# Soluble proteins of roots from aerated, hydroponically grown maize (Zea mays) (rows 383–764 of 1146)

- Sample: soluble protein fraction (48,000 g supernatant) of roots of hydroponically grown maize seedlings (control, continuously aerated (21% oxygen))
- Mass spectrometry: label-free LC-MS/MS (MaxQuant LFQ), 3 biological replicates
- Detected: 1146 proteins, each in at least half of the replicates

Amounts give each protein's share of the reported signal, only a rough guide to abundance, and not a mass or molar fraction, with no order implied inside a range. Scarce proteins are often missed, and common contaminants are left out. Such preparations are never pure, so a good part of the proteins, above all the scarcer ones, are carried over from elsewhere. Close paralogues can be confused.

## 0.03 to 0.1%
- A0A1D6I5Q7 (Aspartate aminotransferase)
- A0A1D6PNB1 (U2 snRNP auxiliary factor large subunit)
- A0A804M914 (Plasma membrane ATPase)
- A0A804MAP6 (26S proteasome non-ATPase regulatory subunit 1 homolog)
- A0A804MEH5 (peptide-methionine (S)-S-oxide reductase)
- A0A804MEK0 (Eukaryotic translation initiation factor 4B2)
- A0A804N665 (RRM domain-containing protein)
- A0A804NJZ7 (Splicing factor U2af large subunit)
- A0A804NMF3 (RRM domain-containing protein)
- A0A804PDS2 (Calcium-binding EF hand family protein)
- A0A804PQ88 (K Homology domain-containing protein)
- A0A804Q2V9 (Uncharacterized protein)
- A0A804QA32 (Peroxidase)
- A0A804R0N6 (Proteasome subunit alpha type)
- A0A804R2V6 (K Homology domain-containing protein)
- A0A804R694 (Cytochrome c oxidase subunit 6b-1)
- A0A804U7A6 (Small nuclear ribonucleoprotein Sm D3)
- A0A804UDX7 (peptidylprolyl isomerase)
- A0A804UFF6 (Nodulin-related protein 1)
- A0A804UHZ5 (tRNA-binding domain-containing protein)
- A0A804ULF4 (Obg-like ATPase 1)
- B4FAQ5 (VIP1 protein)
- B4FB66 (40S ribosomal protein S5-2)
- B4FBJ7 (26S protease regulatory subunit 6A homolog A)
- B4FFZ2 (Ketol-acid reductoisomerase)
- B4FHJ8 (RNA-binding (RRM/RBD/RNP motifs) family protein)
- B4FM07 (Thioredoxin-dependent peroxiredoxin)
- B4FMP6 (NAD(P)-linked oxidoreductase superfamily protein)
- B4FQV3 (SGT1 disease resistance protein homolog1)
- B4FTV9 (26S protease regulatory subunit S10B)
- B4FVC4 (Retrovirus-related Pol polyprotein LINE-1)
- B4FVT1 (Peroxidase)
- B4FWT5 (Soluble inorganic pyrophosphatase)
- B4FYH2 (Pyruvate kinase)
- B4FZU8 (Malate dehydrogenase)
- B4G1E6 (Glycine-rich protein)
- B4G1R4 (Peroxidase)
- B6SIM7 (Proteasome subunit beta)
- B6SXE5 (Flowering promoting factor-like 1)
- B6T5W5 (Nucleolin)
- B6T6V5 (Ubiquitin carboxyl-terminal hydrolase)
- B6T8Q5 (T-complex protein 1 subunit zeta)
- B6TB61 (Ubiquitin receptor RAD23)
- B6TCE9 (Peptidyl-prolyl cis-trans isomerase)
- B6TI78 (Peptidylprolyl isomerase)
- B6TQ08 (Actin-1)
- B6TYG2 (Enoyl-[acyl-carrier-protein] reductase)
- C0P3B4 (Pentatricopeptide repeat-containing protein)
- C0P3K6 (Aspartic proteinase A1)
- C0PF66 (N-acyl-L-amino-acid amidohydrolase)
- C0PGQ1 (Diadenosine tetraphosphate synthetase)
- C0PHH5 (Dihydrolipoyl dehydrogenase)
- C4J306 (Inosine-5-monophosphate dehydrogenase)
- C4J4Q0 (NTF2 domain-containing protein)
- cc3 (Cysteine proteinase inhibitor)
- CPN60I (Chaperonin CPN60-1, mitochondrial)
- GLN4 (Glutamine synthetase root isozyme 3)
- GLU1 (4-hydroxy-7-methoxy-3-oxo-3,4-dihydro-2H-1,4-benzoxazin-2-yl glucoside beta-D-glucosidase 1, chloroplastic)
- K7UY19 (Fructose-bisphosphate aldolase)
- K7VLM3 (Calcium-binding EF hand family protein)
- LOC100191222 (Triosephosphate isomerase)
- LOC100192719 (Sm-like protein LSM6A)
- LOC100193549 (Ran-binding protein 1 homolog a)
- LOC100193621 (Thioredoxin family Trp26)
- LOC100193663 (Malate dehydrogenase)
- LOC100194136 (NPL4 family protein)
- LOC100216924 (Cytochrome B5 isoform D)
- LOC100272932 (Germin-like protein)
- LOC100273134 (14-3-3-like protein)
- LOC100273659 (Glutathione reductase)
- LOC100276325 (Protein FAM136A)
- LOC100276690 (60S ribosomal protein L31)
- LOC100280823 (Triose phosphate isomerase5)
- LOC100280962 (Catalytic/ oxidoreductase, acting on NADH or NADPH)
- LOC100281475 (Fasciclin-like arabinogalactan protein 7)
- LOC100281622 (Abscisic acid stress ripening2)
- LOC100281977 (Tubulin-specific chaperone A)
- LOC100282353 (Acyl carrier protein)
- LOC100282529 (Dirigent protein)
- LOC100283478 (Ribulose-phosphate 3-epimerase)
- LOC100284192 (chitinase)
- LOC100284511 (Gamma-interferon-inducible lysosomal thiol reductase)
- LOC100284565 (Stem 28 kDa glycoprotein)
- LOC100285075 (Ubiquitin-fold modifier 1)
- LOC100285927 (Auxin-responsive family protein)
- LOC100286087 (Isoamyl acetate-hydrolyzing esterase)
- LOC100286091 (Caffeoyl-CoA O-methyltransferase 1)
- LOC100286245 (3-isopropylmalate dehydratase small subunit 2)
- LOC100381507 (Peroxidase)
- LOC100422791 (Nascent polypeptide-associated complex subunit beta)
- LOC103626464 (GDSL esterase/lipase)
- LOC103650140 (Dihydrolipoyl dehydrogenase)
- LOC103653548 (Peroxidase)
- LOC105667212 (Nascent polypeptide-associated complex subunit beta)
- LOC541699 (6-phosphogluconate dehydrogenase, decarboxylating)
- LOC542525 (Chitinase chem5)
- nfa103 (NAP1-related protein 2)
- nfc102 (Nucleosome/chromatin assembly factor C)
- NIR (Ferredoxin--nitrite reductase, chloroplastic)
- P49087 (V-type proton ATPase catalytic subunit A)
- P80617 (Unknown protein from spot 207 of 2D-PAGE of etiolated coleoptile)
- Ppc1C (phosphoenolpyruvate carboxylase)
- ZEAMMB73_Zm00001d001814 (Clathrin light chain)
- ZEAMMB73_Zm00001d002781 (RNA recognition water-stress protein1)
- ZEAMMB73_Zm00001d002880 (3-isopropylmalate dehydrogenase)
- ZEAMMB73_Zm00001d008210 (Germin-like protein)
- ZEAMMB73_Zm00001d009140 (Peroxidase)
- ZEAMMB73_Zm00001d014355 (60S ribosomal protein L27)
- ZEAMMB73_Zm00001d018954 (Germin-like protein)
- ZEAMMB73_Zm00001d019034 (Thioredoxin)
- ZEAMMB73_Zm00001d024886 (VWFA domain-containing protein)
- ZEAMMB73_Zm00001d027896 (Proteasome subunit alpha type)
- ZEAMMB73_Zm00001d030968 (K Homology domain-containing protein)
- ZEAMMB73_Zm00001d034858 (Inactive protein FRIGIDA)
- ZEAMMB73_Zm00001d036480 (Eukaryotic initiation factor4a)
- ZEAMMB73_Zm00001d036570 (60S ribosomal protein L27)
- ZEAMMB73_Zm00001d038057 (Acyl carrier protein)
- ZEAMMB73_Zm00001d042022 (Peroxidase)
- ZEAMMB73_Zm00001d043195 (Metacaspase-6)
- ZEAMMB73_Zm00001d046184 (Peroxidase)
- ZEAMMB73_Zm00001d046593 (Purple acid phosphatase)

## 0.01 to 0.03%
- A0A1D6FAH2 (CCT-epsilon)
- A0A1D6GEX5 (Short chain alcohol dehydrogenase1)
- A0A1D6GK64 (Heat shock 70 kDa protein 6 chloroplastic)
- A0A1D6GVX5 (Peptidyl-prolyl cis-trans isomerase)
- A0A1D6HT10 (Small nuclear ribonucleoprotein-associated protein)
- A0A1D6I8F1 (Ankyrin repeat domain-containing protein 2A)
- A0A1D6ING0 (V-type proton ATPase subunit F)
- A0A1D6KL30 (Sorbitol dehydrogenase)
- A0A1D6L5P9 (Peroxidase)
- A0A1D6NYF1 (Restorer of fertility2)
- A0A1D6QRX2 (Ubiquitin receptor RAD23)
- A0A804LCE2 (T-complex protein 1 subunit delta)
- A0A804LI35 (Gnk2-homologous domain-containing protein)
- A0A804LJQ6 (hydroxyacylglutathione hydrolase)
- A0A804LJW7 (Macro domain-containing protein)
- A0A804M8Q1 (leucine--tRNA ligase)
- A0A804M8R3 (Uncharacterized protein)
- A0A804MJG1 (O-methyltransferase ZRP4)
- A0A804MQ93 (triose-phosphate isomerase)
- A0A804MRL1 (HP domain-containing protein)
- A0A804MZC8 (DUF1421 domain-containing protein)
- A0A804N6C6 (Coatomer subunit delta)
- A0A804NGB7 (Carbonic anhydrase)
- A0A804NNJ7 (RRM domain-containing protein)
- A0A804NR06 (RRM domain-containing protein)
- A0A804NSQ5 (Small nuclear ribonucleoprotein Sm D1)
- A0A804NW83 (Mediator of RNA polymerase II transcription subunit 36a)
- A0A804NY07 (pyruvate dehydrogenase (acetyl-transferring))
- A0A804NZG7 (Amidase domain-containing protein)
- A0A804P6E1 (Nascent polypeptide-associated complex subunit alpha-like UBA domain-containing protein)
- A0A804P9I2 (MBD domain-containing protein)
- A0A804PAC7 (RRM domain-containing protein)
- A0A804PDG4 (Beta-fructofuranosidase 1)
- A0A804PF16 (Aconitase/3-isopropylmalate dehydratase large subunit alpha/beta/alpha domain-containing protein)
- A0A804PF29 (Uncharacterized protein)
- A0A804PH86 (Aminotransferase class I/classII large domain-containing protein)
- A0A804PKE2 (WPP domain-containing protein)
- A0A804PNY4 (Heat shock 70 kDa protein 17)
- A0A804PQJ8 (AAA+ ATPase domain-containing protein)
- A0A804PRM4 (acetylornithine transaminase)
- A0A804PYT1 (Heat shock 70 kDa protein 14)
- A0A804Q342 (UspA domain-containing protein)
- A0A804Q4W4 (Chaperonin CPN60-like 2 mitochondrial)
- A0A804Q6L3 (RRM domain-containing protein)
- A0A804Q9Y7 (Heteroglycan glucosidase 1)
- A0A804QB68 (PDZ domain-containing protein)
- A0A804QEY3 (Peptidase C1A papain C-terminal domain-containing protein)
- A0A804QPC7 (Importin subunit alpha)
- A0A804QRT6 (VIP1 protein)
- A0A804QRT8 (Ras-related protein Rab7)
- A0A804QSD4 (methenyltetrahydrofolate cyclohydrolase)
- A0A804QSI9 (Nucleosome assembly protein 1)
- A0A804QWA3 (RRM domain-containing protein)
- A0A804QY40 (GST C-terminal domain-containing protein)
- A0A804R060 (demethylphylloquinone reductase)
- A0A804R266 (HP domain-containing protein)
- A0A804RDR1 (Dihydrolipoamide acetyltransferase component of pyruvate dehydrogenase complex)
- A0A804RDU0 (Riboflavin synthase)
- A0A804RJL5 (Aconitate hydratase)
- A0A804RM77 (Eukaryotic translation initiation factor 4B2)
- A0A804U7T0 (ADP-ribosylation factor GTPase-activating protein AGD12)
- A0A804UDB2 (Polyadenylate-binding protein)
- A0A804UH55 (RRM domain-containing protein)
- A0A804ULM7 (argininosuccinate synthase)
- AMADH1A (Aminoaldehyde dehydrogenase 1a)
- B4FAE1 (Ras-related protein RABD2c)
- B4FBK8 (3-ketoacyl-CoA thiolase 2 peroxisomal)
- B4FES7 (SHSP domain-containing protein)
- B4FEZ7 (Nicotianamine aminotransferase1)
- B4FID4 (Aldo-keto reductase family 4 member C9)
- B4FK28 (RNA-binding (RRM/RBD/RNP motifs) family protein)
- B4FLS8 (12-oxo-phytodienoic acid reductase5)
- B4FMA8 (RNA-binding (RRM/RBD/RNP motifs) family protein)
- B4FN43 (Haloacid dehalogenase-like hydrolase domain-containing protein Sgpp)
- B4FQJ6 (26S protease regulatory subunit 7 homolog A)
- B4FRC4 (Seryl-tRNA synthetase)
- B4FTN5 (Metal-dependent protein hydrolase)
- B4FU56 (Uncharacterized protein)
- B4FUJ1 (Eukaryotic translation initiation factor 4C)
- B4FWI4 (D-3-phosphoglycerate dehydrogenase)
- B4FWX5 (Dihydroxy-acid dehydratase chloroplastic)
- B4G058 (4-coumarate--CoA ligase-like 5)
- B4G191 (Phosphopyruvate hydratase)
- B6SGM2 (mRNA cap-binding protein)
- B6SHX4 (Complex I-B22)
- B6SJI7 (Splicing factor, arginine/serine-rich 7)
- B6SJQ3 (Pyridoxal 5-phosphate synthase-like subunit PDX1.2)
- B6SLI2 (RNA-binding protein 8A)
- B6SLS0 (ATP-dependent RNA helicase DBP5)
- B6SZF0 (Metal-dependent phosphohydrolase)
- B6T2T0 (DNA binding activity2)
- B6T8G6 (Cytochrome b5)
- B6TB21 (Anamorsin homolog)
- B6TDF8 (Glyceraldehyde-3-phosphate dehydrogenase)
- B6TKY3 (CCT-alpha)
- B6TLS0 (Ubiquitin carboxyl-terminal hydrolase)
- B6TMM5 (Prefoldin subunit 2)
- B6TQ98 (Peroxisomal multifunctional enzyme type 2)
- B6TRH7 (26S protease regulatory subunit 6B)
- B6TVU2 (Prefoldin subunit 5)
- B6UAV8 (60S ribosomal protein L18a)
- B6UF55 (5-methyltetrahydropteroyltriglutamate--homocysteine S-methyltransferase)
- B6UHJ4 (Elongation factor 1-alpha)
- B8A0V4 (Beta-galactosidase)
- B8A1S6 (Protein TIC 40 chloroplastic)
- B8A2V8 (Omega-amidase chloroplastic)
- C0HFP5 (Acid phosphatase)
- C0P6Q4 (Protein BTR1)
- C0P7P2 (Carboxypeptidase)
- C0PB44 (LL-diaminopimelate aminotransferase chloroplastic)
- C0PCX2 (Cysteine synthase)
- C0PD27 (Isocitrate dehydrogenase)
- C0PDG3 (Heat shock protein 90-6 mitochondrial)
- C0PL01 (T-complex protein 1 subunit gamma)
- C0PLN9 (D-3-phosphoglycerate dehydrogenase)
- C0PMQ1 (Lactoylglutathione lyase)
- C4IZH7 (Thioredoxin superfamily protein)
- C4J3D1 (RNA-binding (RRM/RBD/RNP motifs) family protein)
- C4J473 (Peptidase_M3 domain-containing protein)
- CAD (Probable cinnamyl alcohol dehydrogenase)
- CCOAOMT1 (Caffeoyl-CoA O-methyltransferase 1)
- CCP1 (Cysteine proteinase 1)
- CDA1-En (Cytidine/deoxycytidylate deaminase family protein)
- CYN (Cyanate hydratase)
- EIF5 (Eukaryotic translation initiation factor 5)
- GDH1 (Glutamate dehydrogenase)
- Hb2 (Hemoglobin 2)
- HSP70 (Heat shock 70 kDa protein)
- HSP90-2 (HSP protein)
- IRL (Isoflavone reductase homolog IRL)
- IVR1 (Beta-fructofuranosidase 1)
- K7TSU4 (Beta-D-xylosidase 4)
- K7U0Q4 (Germin-like protein)
- K7U372 (GrpE protein homolog)
- K7V763 (Cytochrome c oxidase subunit 5b-2 mitochondrial)
- LOC100037812 (Aldose reductase)
- LOC100191463 (UTP--glucose-1-phosphate uridylyltransferase)
- LOC100191655 (KH domain-containing protein)
- LOC100192770 (USP family protein)
- LOC100193359 (V-type proton ATPase subunit G)
- LOC100193743 (Malate dehydrogenase)
- LOC100193828 (UMP-CMP kinase)
- LOC100216632 (Peroxidase)
- LOC100272455 (Calmodulin)
- LOC100273003 (DUF538 family protein)
- LOC100273168 (3-oxoacyl-[acyl-carrier-protein] reductase)
- LOC100273208 (MBF1 transcription factor)
- LOC100273404 (Actin-7)
- LOC100273505 (40S ribosomal protein S10-1)
- LOC100274311 (Methylmalonate-semialdehyde dehydrogenase (CoA acylating))
- LOC100274367 (SOUL heme-binding family protein)
- LOC100274450 (Ankyrin repeat domain-containing protein 2A)
- LOC100274481 (GH18 domain-containing protein)
- LOC100276316 (DCD (Development and Cell Death) domain protein)
- LOC100278608 (Mitochondrial ribosomal protein L27)
- LOC100279290 (Glucose-6-phosphate 1-dehydrogenase)
- LOC100279871 (Fumarate hydratase)
- LOC100279917 (3-oxoacyl-[acyl-carrier-protein] synthase)
- LOC100280237 (Ribonuclease)
- LOC100280321 (Cysteine synthase)
- LOC100280377 (LysM domain-containing GPI-anchored protein 2)
- LOC100280485 (RNA binding protein)
- LOC100281920 (4-hydroxy-4-methyl-2-oxoglutarate aldolase)
- LOC100282190 (Pyrophosphate--fructose 6-phosphate 1-phosphotransferase subunit beta)
- LOC100282255 (TOM1-like protein 2)
- LOC100282282 (Ran-binding protein 1)
- LOC100282371 (Plant UBX domain-containing protein 4)
- LOC100282547 (60S ribosomal protein L33-B)
- LOC100282555 (ER6 protein)
- LOC100282862 (30S ribosomal protein S4, chloroplastic)
- LOC100283029 (Myosin-like protein)
- LOC100283115 (Peptidyl-prolyl cis-trans isomerase)
- LOC100283123 (Plant intracellular Ras-group-related LRR protein 3)
- LOC100283333 (MFP1 attachment factor 1)
- LOC100283365 (HXXXD-type acyl-transferase family protein)
- LOC100283376 (3-isopropylmalate dehydrogenase)
- LOC100283397 (Threonine synthase)
- LOC100283536 (HXXXD-type acyl-transferase family protein)
- LOC100283748 (Cysteine protease XCP1)
- LOC100284287 (O-methyltransferase ZRP4)
- LOC100284721 (3-N-debenzoyl-2-deoxytaxol N-benzoyltransferase)
- LOC100285183 (Subtilisin-like protease)
- LOC100285670 (Activator of 90 kDa heat shock protein ATPase)
- LOC100285733 (Protein-methionine-S-oxide reductase)
- LOC100285758 (Peptidylprolyl isomerase)
- LOC100285871 (Cell wall hydroxyproline-rich glycoprotein)
- LOC100286149 (Calcium-dependent protein kinase, isoform 2)
- LOC100286286 (Acidic leucine-rich nuclear phosphoprotein 32-related protein)
- LOC100286383 (Receptor-like protein kinase RK20-1)
- LOC100304379 (Protein CutA, chloroplastic)
- LOC100382120 (Monodehydroascorbate reductase 1 peroxisomal)
- LOC100382548 (Cupin_5 domain-containing protein)
- LOC100382683 (Heterogeneous nuclear ribonucleoprotein 1)
- LOC100383274 (Cytochrome b-c1 complex subunit 7)
- LOC100501867 (Guanosine nucleotide diphosphate dissociation inhibitor)
- LOC100502327 (SART-1 family protein DOT2)
- LOC101202696 (Thiolase1)
- LOC103629842 (FAD-binding PCMH-type domain-containing protein)
- LOC103631868 (Peroxidase)
- LOC103634525 (Pathogenesis-related protein 10)
- LOC103635817 (Phosphoglycerate kinase)
- LOC103636016 (Carbamoyl-phosphate synthase (glutamine-hydrolyzing))
- LOC103638230 (Acylphosphatase)
- LOC103639292 (RNA-binding (RRM/RBD/RNP motifs) family protein)
- LOC103644210 (Acetyltransferase component of pyruvate dehydrogenase complex)
- LOC103647733 (Glucan endo-1,3-beta-D-glucosidase)
- LOC103654308 (Uncharacterized protein)
- LOC541901 (Isopentenyl-diphosphate Delta-isomerase)
- NBP (Nucleic acid-binding protein)
- OPR4 (12-oxo-phytodienoic acid reductase)
- PER2 (Peroxidase 2)
- PURA (Adenylosuccinate synthetase, chloroplastic)
- Q9SE94 (Methylenetetrahydrofolate reductase (NADH) 1)
- rf1-C1-g4 (CCT-beta)
- rf2c (Aldehyde dehydrogenase3)
- RPL30 (Large ribosomal subunit protein eL30)
- RPP2B (Large ribosomal subunit protein P2B)
- SH-1 (Sucrose synthase 1)
- SIR (Sulfite reductase [ferredoxin], chloroplastic)
- TIF3A1 (Eukaryotic translation initiation factor 3 subunit A)
- TSB1/TSB2 (Tryptophan synthase beta chain 1)
- vip3 (Prefoldin subunit 4)
- Z174J15.20 (glucan endo-1,3-beta-D-glucosidase)
- ZE (Nucleosome assembly protein 1)
- ZEAMMB73_Zm00001d003393 (Plant UBX domain-containing protein 4)
- ZEAMMB73_Zm00001d007215 (26S proteasome regulatory subunit 4 homolog A)
- ZEAMMB73_Zm00001d008293 (Putative splicing factor 3A subunit 1)
- ZEAMMB73_Zm00001d009138 (Peroxidase)
- ZEAMMB73_Zm00001d009740 (Hyaluronan/mRNA-binding protein domain-containing protein)
- ZEAMMB73_Zm00001d009796 (Prefoldin 6)
- ZEAMMB73_Zm00001d009943 (Late embryogeneis abundant protein)
- ZEAMMB73_Zm00001d010500 (ERBB-3 BINDING PROTEIN 1)
- ZEAMMB73_Zm00001d010872 (Small ribosomal subunit protein mS33)
- ZEAMMB73_Zm00001d011877 (Protein OSB2 chloroplastic)
- ZEAMMB73_Zm00001d012161 (60S ribosomal protein L5-1 homolog b)
- ZEAMMB73_Zm00001d012228 (4,5-DOPA dioxygenase extradiol)
- ZEAMMB73_Zm00001d012546 (Proteasome subunit alpha type)
- ZEAMMB73_Zm00001d013389 (Adenylyl cyclase-associated protein)
- ZEAMMB73_Zm00001d015061 (Eukaryotic translation initiation factor 3 subunit J)
- ZEAMMB73_Zm00001d016697 (Germin-like protein)
- ZEAMMB73_Zm00001d017833 (ribose-phosphate diphosphokinase)
- ZEAMMB73_Zm00001d018282 (Subtilisin-like protease SBT1.4)
- ZEAMMB73_Zm00001d021400 (Octicosapeptide/Phox/Bem1p (PB1) domain-containing protein / tetratricopeptide repeat (TPR)-containing protein)
- ZEAMMB73_Zm00001d022386 (Ribosomal protein S5 domain 2-like superfamily protein)
- ZEAMMB73_Zm00001d023243 (2-isopropylmalate synthase)
- ZEAMMB73_Zm00001d025801 (Polyadenylate-binding protein)
- ZEAMMB73_Zm00001d028477 (Chorismate synthase)
- ZEAMMB73_Zm00001d031473 (N-acyl-L-amino-acid amidohydrolase)
- ZEAMMB73_Zm00001d032224 (Dihydrolipoamide acetyltransferase component of pyruvate dehydrogenase complex)
- ZEAMMB73_Zm00001d033746 (Phosphoglucomutase, cytoplasmic 2)
- ZEAMMB73_Zm00001d037151 (LysM domain-containing protein)
- ZEAMMB73_Zm00001d037573 (USP family protein)
- ZEAMMB73_Zm00001d038579 (Phosphoglycerate kinase)
- ZEAMMB73_Zm00001d038931 (Syntaxin-72)
- ZEAMMB73_Zm00001d042282 (Transaldolase)
- ZEAMMB73_Zm00001d044467 (50S ribosomal protein L34)
- ZEAMMB73_Zm00001d047651 (Nicotianamine synthase1)
- ZEAMMB73_Zm00001d047893 (Phosphoenolpyruvate carboxykinase (ATP))
- ZEAMMB73_Zm00001d051062 (GrpE protein homolog)
- ZEAMMB73_Zm00001d053580 (Acetyltransferase component of pyruvate dehydrogenase complex)
- ZEAMMB73_Zm00001d053882 (Splicing factor 3B subunit 1)